# Phosphatidylglycerol species in bovine corpus luteum lipid droplets

Lipid droplets were purified from the corpus luteum of cows, the ovarian gland that produces progesterone, by flotation through a sucrose gradient. Phosphatidylglycerol is a minor phospholipid in animal cells, made mainly in mitochondria as the precursor of cardiolipin. Phosphatidylglycerols and their lyso forms in the droplet extracts were measured by targeted LC-MS/MS.

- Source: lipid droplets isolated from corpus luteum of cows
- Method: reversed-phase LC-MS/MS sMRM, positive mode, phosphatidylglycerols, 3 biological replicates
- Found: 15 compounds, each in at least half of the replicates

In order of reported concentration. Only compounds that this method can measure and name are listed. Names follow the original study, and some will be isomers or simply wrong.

- PG 36:2
- PG 34:1
- PG 36:3
- PG 38:3
- PG 36:4
- PG 36:1
- PG 38:5
- PG 38:4
- LPG 16:1
- PG 38:6
- LPG 18:3
- LPG 18:1
- LPG 16:0
- LPG 18:2
- PG 36:5

PG 36:2 is the leading species, well ahead of PG 34:1 and 36:3. Because phosphatidylglycerol is largely mitochondrial, some of this signal may come from membranes that float with the crude droplet fraction.